== rluB (Pseudouridine synthase) in Clostridioides difficile [Q188B7] ==

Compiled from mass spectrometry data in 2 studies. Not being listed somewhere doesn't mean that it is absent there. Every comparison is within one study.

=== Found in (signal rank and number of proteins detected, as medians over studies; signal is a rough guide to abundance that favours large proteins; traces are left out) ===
cultured cells  no. 900 of 1600 (1 study)
cultured cells (Clostridioides difficile with Agathobacter rectalis)  no. 1000 of 1700 (1 study)

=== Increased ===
co-culture with Agathobacter rectalis vs mono-culture — Clostridioides difficile 630 grown anaerobically in mGAM medium — 1.6x (n=4)